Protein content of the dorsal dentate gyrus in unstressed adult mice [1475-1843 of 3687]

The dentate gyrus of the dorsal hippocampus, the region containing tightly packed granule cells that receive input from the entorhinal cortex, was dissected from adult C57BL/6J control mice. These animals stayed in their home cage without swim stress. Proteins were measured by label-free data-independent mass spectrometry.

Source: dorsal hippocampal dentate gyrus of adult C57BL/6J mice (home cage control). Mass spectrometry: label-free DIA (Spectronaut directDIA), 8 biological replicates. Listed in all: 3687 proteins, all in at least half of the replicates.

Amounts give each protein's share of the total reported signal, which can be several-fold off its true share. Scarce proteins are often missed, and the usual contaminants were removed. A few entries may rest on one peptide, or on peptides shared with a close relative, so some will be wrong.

1475. Pcyt2 (Ethanolamine-phosphate cytidylyltransferase); 80 ppm
1476. Eif4a3 (Eukaryotic initiation factor 4A-III); 80 ppm
1477. Pip4k2a (Phosphatidylinositol 5-phosphate 4-kinase type-2 alpha); 80 ppm
1478. Uba2 (SUMO-activating enzyme subunit 2); 80 ppm
1479. Pak2 (Serine/threonine-protein kinase PAK 2); 80 ppm
1480. Eif2a (Eukaryotic translation initiation factor 2A); 80 ppm
1481. Cacnb4 (Voltage-dependent L-type calcium channel subunit beta-4); 79 ppm
1482. Crip2 (Cysteine-rich protein 2); 79 ppm
1483. Cyria (CYFIP-related Rac1 interactor A); 79 ppm
1484. Nap1l4 (Nucleosome assembly protein 1-like 4); 79 ppm
1485. Micu3 (Calcium uptake protein 3, mitochondrial); 79 ppm
1486. Ap1g1 (AP-1 complex subunit gamma-1); 79 ppm
1487. Grm1 (Metabotropic glutamate receptor 1); 79 ppm
1488. S100a13 (Protein S100-A13); 79 ppm
1489. Vwa5a (von Willebrand factor A domain-containing protein 5A); 79 ppm
1490. Myo18a (Unconventional myosin-XVIIIa); 79 ppm
1491. Actr10 (Actin-related protein 10); 79 ppm
1492. Arf4 (ADP-ribosylation factor 4); 79 ppm
1493. Nedd4l (E3 ubiquitin-protein ligase NEDD4-like); 78 ppm
1494. Mtfp1 (Mitochondrial fission process protein 1); 78 ppm
1495. Prpf8 (Pre-mRNA-processing-splicing factor 8); 78 ppm
1496. Rpn2 (Dolichyl-diphosphooligosaccharide--protein glycosyltransferase subunit 2); 78 ppm
1497. Smap1 (Stromal membrane-associated protein 1); 78 ppm
1498. C2cd2l (Phospholipid transfer protein C2CD2L); 78 ppm
1499. Macf1 (Microtubule-actin cross-linking factor 1, isoforms 1/2/3/4); 78 ppm
1500. Strn3 (Striatin-3); 78 ppm
1501. L1cam (Neural cell adhesion molecule L1); 78 ppm
1502. Entpd2 (Ectonucleoside triphosphate diphosphohydrolase 2); 78 ppm
1503. Acaa1a (3-ketoacyl-CoA thiolase A, peroxisomal); 78 ppm
1504. Pdia4 (Protein disulfide-isomerase A4); 78 ppm
1505. Ap3s1 (AP-3 complex subunit sigma-1); 77 ppm
1506. Tpp1 (Tripeptidyl-peptidase 1); 77 ppm
1507. Efr3b (Protein EFR3 homolog B); 77 ppm
1508. Dlgap4 (Disks large-associated protein 4); 77 ppm
1509. Cldn11 (Claudin-11); 77 ppm
1510. Bag6 (Large proline-rich protein BAG6); 77 ppm
1511. Exoc7 (Exocyst complex component 7); 77 ppm
1512. Sec31a (Protein transport protein Sec31A); 77 ppm
1513. Mtco1 (Cytochrome c oxidase subunit 1); 77 ppm
1514. Arhgap44 (Rho GTPase-activating protein 44); 77 ppm
1515. Ptpn9 (Tyrosine-protein phosphatase non-receptor type 9); 77 ppm
1516. Eci1 (Enoyl-CoA delta isomerase 1, mitochondrial); 76 ppm
1517. Eif3e (Eukaryotic translation initiation factor 3 subunit E); 76 ppm
1518. Rnf14 (E3 ubiquitin-protein ligase RNF14); 76 ppm
1519. Bcas1 (Breast carcinoma-amplified sequence 1 homolog); 76 ppm
1520. Tprg1l (Tumor protein p63-regulated gene 1-like protein); 76 ppm
1521. Timm9 (Mitochondrial import inner membrane translocase subunit Tim9); 76 ppm
1522. Gpx1 (Glutathione peroxidase 1); 76 ppm
1523. Tbc1d10b (TBC1 domain family member 10B); 76 ppm
1524. Ajm1 (Apical junction component 1 homolog); 76 ppm
1525. Mark2 (Serine/threonine-protein kinase MARK2); 76 ppm
1526. Pgbd5 (PiggyBac transposable element-derived protein 5); 76 ppm
1527. Mpc1 (Mitochondrial pyruvate carrier 1); 75 ppm
1528. Ncs1 (Neuronal calcium sensor 1); 75 ppm
1529. Farp1 (FERM, ARHGEF and pleckstrin domain-containing protein 1); 75 ppm
1530. Adprh (ADP-ribosylhydrolase ARH1); 75 ppm
1531. Cryl1 (Lambda-crystallin homolog); 75 ppm
1532. U2af2 (Splicing factor U2AF 65 kDa subunit); 75 ppm
1533. Timm44 (Mitochondrial import inner membrane translocase subunit TIM44); 75 ppm
1534. Sh3gl1 (Endophilin-A2); 75 ppm
1535. Prrt2 (Proline-rich transmembrane protein 2); 75 ppm
1536. Nefh (Neurofilament heavy polypeptide); 75 ppm
1537. Pnp (Purine nucleoside phosphorylase); 75 ppm
1538. Dmxl1 (DmX-like protein 1); 75 ppm
1539. Hsbp1 (Heat shock factor-binding protein 1); 75 ppm
1540. Itpr1 (Inositol 1,4,5-trisphosphate-gated calcium channel ITPR1); 75 ppm
1541. Cmas (N-acylneuraminate cytidylyltransferase); 75 ppm
1542. Vbp1 (Prefoldin subunit 3); 75 ppm
1543. Preb (Guanine nucleotide-exchange factor SEC12); 75 ppm
1544. Hnmt (Histamine N-methyltransferase); 74 ppm
1545. Surf4 (Surfeit locus protein 4); 74 ppm
1546. G3bp2 (Ras GTPase-activating protein-binding protein 2); 74 ppm
1547. Mpst (3-mercaptopyruvate sulfurtransferase); 74 ppm
1548. Adk (Adenosine kinase); 74 ppm
1549. Sult4a1 (Sulfotransferase 4A1); 74 ppm
1550. Nae1 (NEDD8-activating enzyme E1 regulatory subunit); 74 ppm
1551. Ubqln2 (Ubiquilin-2); 74 ppm
1552. Atp5pf (ATP synthase peripheral stalk subunit F6, mitochondrial); 74 ppm
1553. Braf (Serine/threonine-protein kinase B-raf); 74 ppm
1554. Drg2 (Developmentally-regulated GTP-binding protein 2); 74 ppm
1555. Arhgef7 (Rho guanine nucleotide exchange factor 7); 74 ppm
1556. Acap2 (Arf-GAP with coiled-coil, ANK repeat and PH domain-containing protein 2); 74 ppm
1557. Ppm1g (Protein phosphatase 1G); 74 ppm
1558. Fbxo41 (F-box only protein 41); 74 ppm
1559. Ca4 (Carbonic anhydrase 4); 73 ppm
1560. Hycc2 (Hyccin 2); 73 ppm
1561. Celf2 (CUGBP Elav-like family member 2); 73 ppm
1562. Puf60 (Poly(U)-binding-splicing factor PUF60); 73 ppm
1563. Sf1 (Splicing factor 1); 73 ppm
1564. Sdr39u1 (Epimerase family protein SDR39U1); 73 ppm
1565. Pitpnc1 (Cytoplasmic phosphatidylinositol transfer protein 1); 73 ppm
1566. Cntnap2 (Contactin-associated protein-like 2); 72 ppm
1567. Nadk2 (NAD kinase 2, mitochondrial); 72 ppm
1568. Rps15 (Small ribosomal subunit protein uS19); 72 ppm
1569. Stxbp6 (Syntaxin-binding protein 6); 72 ppm
1570. Gprc5b (G-protein coupled receptor family C group 5 member B); 72 ppm
1571. Nos1 (Nitric oxide synthase 1); 72 ppm
1572. Ppm1a (Protein phosphatase 1A); 72 ppm
1573. Kpna3 (Importin subunit alpha-4); 72 ppm
1574. Nagk (N-acetyl-D-glucosamine kinase); 72 ppm
1575. Strap (Serine-threonine kinase receptor-associated protein); 72 ppm
1576. Prkar1b (cAMP-dependent protein kinase type I-beta regulatory subunit); 72 ppm
1577. Iars1 (Isoleucine--tRNA ligase, cytoplasmic); 72 ppm
1578. Slc44a1 (Choline transporter-like protein 1); 72 ppm
1579. Rpl9 (Large ribosomal subunit protein uL6); 71 ppm
1580. Prkacb (cAMP-dependent protein kinase catalytic subunit beta); 71 ppm
1581. Ist1 (IST1 homolog); 71 ppm
1582. Anln (Anillin); 71 ppm
1583. Etf1 (Eukaryotic peptide chain release factor subunit 1); 71 ppm
1584. Ppt1 (Palmitoyl-protein thioesterase 1); 71 ppm
1585. Pmpcb (Mitochondrial-processing peptidase subunit beta); 71 ppm
1586. Mccc1 (Methylcrotonoyl-CoA carboxylase subunit alpha, mitochondrial); 71 ppm
1587. Tra2b (Transformer-2 protein homolog beta); 71 ppm
1588. Mapre1 (Microtubule-associated protein RP/EB family member 1); 71 ppm
1589. Chl1 (Neural cell adhesion molecule L1-like protein); 71 ppm
1590. Eloc (Elongin-C); 71 ppm
1591. Prkca (Protein kinase C alpha type); 71 ppm
1592. Adcy9 (Adenylate cyclase type 9); 71 ppm
1593. Rcan1 (Calcipressin-1); 71 ppm
1594. Prkar1a (cAMP-dependent protein kinase type I-alpha regulatory subunit); 71 ppm
1595. Eif3i (Eukaryotic translation initiation factor 3 subunit I); 71 ppm
1596. Flad1 (FAD synthase); 71 ppm
1597. Slc25a25 (Mitochondrial adenyl nucleotide antiporter SLC25A25); 71 ppm
1598. Trim9 (E3 ubiquitin-protein ligase TRIM9); 70 ppm
1599. Rab23 (Ras-related protein Rab-23); 70 ppm
1600. Aldh1a1 (Aldehyde dehydrogenase 1A1); 70 ppm
1601. Tagln2 (Transgelin-2); 70 ppm
1602. Ptma (Prothymosin alpha); 70 ppm
1603. Psip1 (PC4 and SFRS1-interacting protein); 70 ppm
1604. Pts (6-pyruvoyl tetrahydrobiopterin synthase); 70 ppm
1605. Vcpip1 (Deubiquitinating protein VCPIP1); 70 ppm
1606. Gspt1 (Eukaryotic peptide chain release factor GTP-binding subunit ERF3A); 70 ppm
1607. Cbr4 (3-oxoacyl-[acyl-carrier-protein] reductase); 70 ppm
1608. Sez6l (Seizure 6-like protein); 70 ppm
1609. Mmut (Methylmalonyl-CoA mutase, mitochondrial); 70 ppm
1610. Wdr48 (WD repeat-containing protein 48); 70 ppm
1611. Kctd16 (BTB/POZ domain-containing protein KCTD16); 70 ppm
1612. Gabrg2 (Gamma-aminobutyric acid receptor subunit gamma-2); 69 ppm
1613. Acsf2 (Medium-chain acyl-CoA ligase ACSF2, mitochondrial); 69 ppm
1614. Gsn (Gelsolin); 69 ppm
1615. Rdx (Radixin); 69 ppm
1616. Rnf7 (RING-box protein 2); 69 ppm
1617. Echdc1 (Ethylmalonyl-CoA decarboxylase); 69 ppm
1618. Ephx1 (Epoxide hydrolase 1); 69 ppm
1619. Ptgds (Prostaglandin-H2 D-isomerase); 69 ppm
1620. Luc7l3 (Luc7-like protein 3); 69 ppm
1621. Nova1 (RNA-binding protein Nova-1); 69 ppm
1622. Tmem9b (Transmembrane protein 9B); 69 ppm
1623. Wfs1 (Wolframin); 69 ppm
1624. Rbm8a (RNA-binding protein 8A); 69 ppm
1625. Pcdhga4 (Protocadherin gamma-A4); 69 ppm
1626. Svip (Small VCP/p97-interacting protein); 69 ppm
1627. Gng12 (Guanine nucleotide-binding protein G(I)/G(S)/G(O) subunit gamma-12); 69 ppm
1628. Nln (Neurolysin, mitochondrial); 69 ppm
1629. Eif3f (Eukaryotic translation initiation factor 3 subunit F); 69 ppm
1630. Rap1b (Ras-related protein Rap-1b); 69 ppm
1631. Scamp3 (Secretory carrier-associated membrane protein 3); 69 ppm
1632. Fahd1 (Oxaloacetate tautomerase FAHD1, mitochondrial); 68 ppm
1633. Cdh2 (Cadherin-2); 68 ppm
1634. S100b (Protein S100-B); 68 ppm
1635. Gabarapl2 (Gamma-aminobutyric acid receptor-associated protein-like 2); 68 ppm
1636. Ergic1 (Endoplasmic reticulum-Golgi intermediate compartment protein 1); 68 ppm
1637. Rida (2-iminobutanoate/2-iminopropanoate deaminase); 68 ppm
1638. Bri3bp (BRI3-binding protein); 68 ppm
1639. Gria3 (Glutamate receptor 3); 68 ppm
1640. App (Amyloid-beta precursor protein); 68 ppm
1641. Sez6l2 (Seizure 6-like protein 2); 68 ppm
1642. Coa3 (Cytochrome c oxidase assembly factor 3 homolog, mitochondrial); 68 ppm
1643. Opa3 (Optic atrophy 3 protein homolog); 68 ppm, found in 6 of 8
1644. Fubp1 (Far upstream element-binding protein 1); 68 ppm
1645. Ufd1 (Ubiquitin recognition factor in ER-associated degradation protein 1); 68 ppm
1646. Padi2 (Protein-arginine deiminase type-2); 68 ppm
1647. Cops5 (COP9 signalosome complex subunit 5); 68 ppm
1648. Hmox2 (Heme oxygenase 2); 68 ppm
1649. Ssr1 (Translocon-associated protein subunit alpha); 68 ppm
1650. Scn9a (Sodium channel protein type 9 subunit alpha); 68 ppm
1651. Mpp3 (MAGUK p55 subfamily member 3); 68 ppm
1652. Dctn5 (Dynactin subunit 5); 67 ppm
1653. Ube2o ((E3-independent) E2 ubiquitin-conjugating enzyme UBE2O); 67 ppm
1654. Tcp11l1 (T-complex protein 11-like protein 1); 67 ppm
1655. Anxa3 (Annexin A3); 67 ppm
1656. Prpf19 (Pre-mRNA-processing factor 19); 67 ppm
1657. Ap1s1 (AP-1 complex subunit sigma-1A); 67 ppm
1658. Syt3 (Synaptotagmin-3); 67 ppm
1659. Arpin (Arpin); 67 ppm
1660. Nwd2 (NACHT and WD repeat domain-containing protein 2); 67 ppm
1661. Ufc1 (Ubiquitin-fold modifier-conjugating enzyme 1); 66 ppm
1662. Comtd1 (Catechol O-methyltransferase domain-containing protein 1); 66 ppm
1663. Pitpnb (Phosphatidylinositol transfer protein beta isoform); 66 ppm
1664. Arrb1 (Beta-arrestin-1); 66 ppm
1665. Slc27a4 (Long-chain fatty acid transport protein 4); 66 ppm
1666. Slc4a10 (Sodium-driven chloride bicarbonate exchanger); 66 ppm
1667. G3bp1 (Ras GTPase-activating protein-binding protein 1); 66 ppm
1668. Huwe1 (E3 ubiquitin-protein ligase HUWE1); 66 ppm
1669. Carmil2 (Capping protein, Arp2/3 and myosin-I linker protein 2); 66 ppm
1670. Upf1 (Regulator of nonsense transcripts 1); 65 ppm
1671. Mlec (Malectin); 65 ppm
1672. Eif5a (Eukaryotic translation initiation factor 5A-1); 65 ppm
1673. Dazap1 (DAZ-associated protein 1); 65 ppm
1674. Gcn1 (Stalled ribosome sensor GCN1); 65 ppm
1675. Araf (Serine/threonine-protein kinase A-Raf); 65 ppm
1676. Tmed9 (Transmembrane emp24 domain-containing protein 9); 65 ppm
1677. Arhgap39 (Rho GTPase-activating protein 39); 65 ppm
1678. Prrt3 (Proline-rich transmembrane protein 3); 65 ppm
1679. Mras (Ras-related protein M-Ras); 65 ppm
1680. Snx1 (Sorting nexin-1); 64 ppm
1681. Dnajc16 (DnaJ homolog subfamily C member 16); 64 ppm
1682. Pycr3 (Pyrroline-5-carboxylate reductase 3); 64 ppm
1683. Lasp1 (LIM and SH3 domain protein 1); 64 ppm
1684. Sh3bgrl (Adapter Sh3bgrl); 64 ppm
1685. Uba3 (NEDD8-activating enzyme E1 catalytic subunit); 64 ppm
1686. Tom1 (Target of Myb1 membrane trafficking protein); 64 ppm
1687. Gja1 (Gap junction alpha-1 protein); 64 ppm
1688. Elavl3 (ELAV-like protein 3); 64 ppm
1689. Rps21 (Small ribosomal subunit protein eS21); 64 ppm
1690. Trim46 (Tripartite motif-containing protein 46); 64 ppm
1691. Clybl (Citramalyl-CoA lyase, mitochondrial); 64 ppm
1692. Stam (Signal transducing adapter molecule 1); 64 ppm
1693. C1qa (Complement C1q subcomponent subunit A); 64 ppm
1694. Tiprl (TIP41-like protein); 63 ppm
1695. Ociad1 (OCIA domain-containing protein 1); 63 ppm
1696. Mars1 (Methionine--tRNA ligase, cytoplasmic); 63 ppm
1697. Rps29 (Small ribosomal subunit protein uS14); 63 ppm
1698. Stx6 (Syntaxin-6); 63 ppm
1699. Epm2aip1 (EPM2A-interacting protein 1); 63 ppm
1700. Tfam (Transcription factor A, mitochondrial); 63 ppm
1701. Plcxd3 (PI-PLC X domain-containing protein 3); 63 ppm
1702. Rps27 (Small ribosomal subunit protein eS27); 63 ppm
1703. Cyp46a1 (Cholesterol 24-hydroxylase); 63 ppm
1704. Jam3 (Junctional adhesion molecule C); 63 ppm
1705. Rabif (Guanine nucleotide exchange factor MSS4); 63 ppm, found in 7 of 8
1706. Rab39b (Ras-related protein Rab-39B); 63 ppm
1707. Nampt (Nicotinamide phosphoribosyltransferase); 63 ppm
1708. Cacng3 (Voltage-dependent calcium channel gamma-3 subunit); 63 ppm
1709. Relch (RAB11-binding protein RELCH); 63 ppm
1710. Crat (Carnitine O-acetyltransferase); 63 ppm
1711. Mpp1 (55 kDa erythrocyte membrane protein); 63 ppm
1712. Dhx15 (ATP-dependent RNA helicase DHX15); 63 ppm
1713. Mdp1 (Magnesium-dependent phosphatase 1); 63 ppm
1714. Klc2 (Kinesin light chain 2); 63 ppm
1715. Pnpo (Pyridoxine-5'-phosphate oxidase); 63 ppm
1716. Fermt2 (Fermitin family homolog 2); 63 ppm
1717. Tsr2 (Pre-rRNA-processing protein TSR2 homolog); 63 ppm
1718. Htt (Huntingtin); 63 ppm
1719. Prkaca (cAMP-dependent protein kinase catalytic subunit alpha); 62 ppm
1720. Srgap3 (SLIT-ROBO Rho GTPase-activating protein 3); 62 ppm
1721. Nsfl1c (NSFL1 cofactor p47); 62 ppm
1722. Fhl1 (Four and a half LIM domains protein 1); 62 ppm
1723. Htra2 (Serine protease HTRA2, mitochondrial); 62 ppm
1724. Lactb (Serine beta-lactamase-like protein LACTB, mitochondrial); 62 ppm
1725. Armc10 (Armadillo repeat-containing protein 10); 62 ppm
1726. Stub1 (E3 ubiquitin-protein ligase CHIP); 62 ppm
1727. Pgam2 (Phosphoglycerate mutase 2); 62 ppm
1728. Tubal3 (Tubulin alpha chain-like 3); 62 ppm
1729. Lars1 (Leucine--tRNA ligase, cytoplasmic); 62 ppm
1730. Rsu1 (Ras suppressor protein 1); 62 ppm
1731. Brsk2 (Serine/threonine-protein kinase BRSK2); 62 ppm
1732. Csnk2a2 (Casein kinase II subunit alpha'); 62 ppm
1733. Diras1 (GTP-binding protein Di-Ras1); 62 ppm
1734. Sar1b (Small COPII coat GTPase SAR1B); 62 ppm
1735. Sgtb (Small glutamine-rich tetratricopeptide repeat-containing protein beta); 62 ppm
1736. Lrrc4b (Leucine-rich repeat-containing protein 4B); 62 ppm
1737. Golga4 (Golgin subfamily A member 4); 62 ppm, found in 4 of 8
1738. Rpl10 (Large ribosomal subunit protein uL16); 61 ppm
1739. Fyn (Tyrosine-protein kinase Fyn); 61 ppm
1740. Ociad2 (OCIA domain-containing protein 2); 61 ppm
1741. Hnrnpf (Heterogeneous nuclear ribonucleoprotein F); 61 ppm
1742. Cpsf7 (Cleavage and polyadenylation specificity factor subunit 7); 61 ppm
1743. Slc38a3 (Sodium-coupled neutral amino acid transporter 3); 61 ppm
1744. Rin1 (Ras and Rab interactor 1); 61 ppm
1745. Stxbp5l (Syntaxin-binding protein 5-like); 61 ppm
1746. Vps25 (Vacuolar protein-sorting-associated protein 25); 61 ppm
1747. Sarnp (SAP domain-containing ribonucleoprotein); 61 ppm
1748. Aplp1 (Amyloid beta precursor like protein 1); 61 ppm
1749. Atp9a (Probable phospholipid-transporting ATPase IIA); 61 ppm
1750. Pygm (Glycogen phosphorylase, muscle form); 61 ppm
1751. Gsk3a (Glycogen synthase kinase-3 alpha); 61 ppm
1752. Gyg1 (Glycogenin-1); 61 ppm
1753. Rap1gap2 (Rap1 GTPase-activating protein 2); 60 ppm
1754. Clpp (ATP-dependent Clp protease proteolytic subunit, mitochondrial); 60 ppm
1755. Arfip2 (Arfaptin-2); 60 ppm
1756. Gabbr1 (Gamma-aminobutyric acid type B receptor subunit 1); 60 ppm
1757. Mtmr1 (Phosphatidylinositol-3-phosphate phosphatase MTMR1); 60 ppm
1758. Nck2 (Cytoplasmic protein NCK2); 60 ppm
1759. Osbp (Oxysterol-binding protein 1); 60 ppm
1760. Crkl (Crk-like protein); 60 ppm
1761. Ccdc177 (Coiled-coil domain-containing protein 177); 60 ppm
1762. Grpel1 (GrpE protein homolog 1, mitochondrial); 60 ppm
1763. Acsl3 (Fatty acid CoA ligase Acsl3); 60 ppm
1764. Rab12 (Ras-related protein Rab-12); 59 ppm
1765. Erlin2 (Erlin-2); 59 ppm
1766. Nomo1 (BOS complex subunit NOMO1); 59 ppm
1767. Dnajc11 (DnaJ homolog subfamily C member 11); 59 ppm
1768. Chordc1 (Cysteine and histidine-rich domain-containing protein 1); 59 ppm
1769. Rab4b (Ras-related protein Rab-4B); 59 ppm
1770. Camk4 (Calcium/calmodulin-dependent protein kinase type IV); 59 ppm
1771. Fsd1 (Fibronectin type III and SPRY domain-containing protein 1); 59 ppm
1772. Cpne7 (Copine-7); 59 ppm
1773. Dync1li2 (Cytoplasmic dynein 1 light intermediate chain 2); 59 ppm
1774. Cpt1c (Palmitoyl thioesterase CPT1C); 59 ppm
1775. Rpl37a (Large ribosomal subunit protein eL43); 59 ppm
1776. Alyref (THO complex subunit 4); 59 ppm
1777. Impdh2 (Inosine-5'-monophosphate dehydrogenase 2); 59 ppm
1778. Marcksl1 (MARCKS-related protein); 59 ppm
1779. Rgs7bp (Regulator of G-protein signaling 7-binding protein); 59 ppm
1780. Nit2 (Omega-amidase NIT2); 59 ppm
1781. Nop56 (Nucleolar protein 56); 59 ppm
1782. Pafah1b3 (Platelet-activating factor acetylhydrolase IB subunit alpha1); 59 ppm
1783. Sdc4 (Syndecan-4); 59 ppm
1784. Pdk1 ([Pyruvate dehydrogenase (acetyl-transferring)] kinase isozyme 1, mitochondrial); 59 ppm
1785. Cuta (Protein CutA); 59 ppm
1786. Otud6b (Deubiquitinase OTUD6B); 59 ppm
1787. Exoc1 (Exocyst complex component 1); 59 ppm
1788. Nudt2 (Bis(5'-nucleosyl)-tetraphosphatase [asymmetrical]); 59 ppm
1789. Hcfc1 (Host cell factor 1); 58 ppm
1790. Snx4 (Sorting nexin-4); 58 ppm
1791. Ermp1 (Endoplasmic reticulum metallopeptidase 1); 58 ppm
1792. Cdc42bpb (Serine/threonine-protein kinase MRCK beta); 58 ppm
1793. Fah (Fumarylacetoacetase); 58 ppm
1794. Wdr77 (Methylosome protein WDR77); 58 ppm
1795. Plppr2 (Phospholipid phosphatase-related protein type 2); 58 ppm
1796. Tbc1d8b (TBC1 domain family member 8B); 58 ppm
1797. Farsa (Phenylalanine--tRNA ligase alpha subunit); 58 ppm
1798. Kif5b (Kinesin-1 heavy chain); 58 ppm
1799. Dbi (Acyl-CoA-binding protein); 58 ppm
1800. Psmd7 (26S proteasome non-ATPase regulatory subunit 7); 58 ppm
1801. Acsl1 (Long-chain-fatty-acid--CoA ligase 1); 58 ppm
1802. Tceal5 (Transcription elongation factor A protein-like 5); 58 ppm
1803. Tmem160 (Transmembrane protein 160); 58 ppm, found in 7 of 8
1804. S1pr1 (Sphingosine 1-phosphate receptor 1); 58 ppm
1805. Tigar (Fructose-2,6-bisphosphatase TIGAR); 58 ppm
1806. Alad (Delta-aminolevulinic acid dehydratase); 57 ppm
1807. Zc2hc1a (Zinc finger C2HC domain-containing protein 1A); 57 ppm
1808. Hmgcl (Hydroxymethylglutaryl-CoA lyase, mitochondrial); 57 ppm
1809. Vps53 (Vacuolar protein sorting-associated protein 53 homolog); 57 ppm
1810. Prune1 (Exopolyphosphatase PRUNE1); 57 ppm
1811. Trmt112 (Multifunctional methyltransferase subunit TRM112-like protein); 57 ppm, found in 7 of 8
1812. Trappc6b (Trafficking protein particle complex subunit 6B); 57 ppm
1813. Kcna1 (Potassium voltage-gated channel subfamily A member 1); 57 ppm
1814. Homer3 (Homer protein homolog 3); 57 ppm
1815. Cnpy2 (Protein canopy homolog 2); 57 ppm
1816. Fam171a2 (Protein FAM171A2); 57 ppm
1817. Wdr54 (WD repeat-containing protein 54); 57 ppm
1818. Strip1 (Striatin-interacting protein 1); 57 ppm
1819. Rnmt (mRNA cap guanine-N(7) methyltransferase); 56 ppm
1820. Prodh (Proline dehydrogenase 1, mitochondrial); 56 ppm
1821. Ccdc6 (Coiled-coil domain-containing protein 6); 56 ppm
1822. Cox6a1 (Cytochrome c oxidase subunit 6A1, mitochondrial); 56 ppm, found in 7 of 8
1823. Cbs (Cystathionine beta-synthase); 56 ppm
1824. Tra2a (Transformer-2 protein homolog alpha); 56 ppm
1825. Tsc22d1 (TSC22 domain family protein 1); 56 ppm
1826. Srrm2 (Serine/arginine repetitive matrix protein 2); 56 ppm
1827. Mrpl12 (Large ribosomal subunit protein bL12m); 56 ppm
1828. Bax (Apoptosis regulator BAX); 56 ppm
1829. Pabpn1 (Polyadenylate-binding protein 2); 56 ppm
1830. Prpsap1 (Phosphoribosyl pyrophosphate synthase-associated protein 1); 56 ppm
1831. Pmpca (Mitochondrial-processing peptidase subunit alpha); 56 ppm
1832. Sorbs1 (Sorbin and SH3 domain-containing protein 1); 56 ppm
1833. Abhd6 (Monoacylglycerol lipase ABHD6); 56 ppm
1834. Oga (Protein O-GlcNAcase); 56 ppm
1835. Eftud2 (116 kDa U5 small nuclear ribonucleoprotein component); 56 ppm
1836. Gapvd1 (GTPase-activating protein and VPS9 domain-containing protein 1); 55 ppm
1837. Pdpk1 (3-phosphoinositide-dependent protein kinase 1); 55 ppm
1838. Asphd2 (Aspartate beta-hydroxylase domain-containing protein 2); 55 ppm
1839. Gstm7 (Glutathione S-transferase Mu 7); 55 ppm
1840. Vps28 (Vacuolar protein sorting-associated protein 28 homolog); 55 ppm
1841. Aprt (Adenine phosphoribosyltransferase); 55 ppm
1842. Kcnip4 (Kv channel-interacting protein 4); 55 ppm
1843. Lamp1 (Lysosome-associated membrane glycoprotein 1); 55 ppm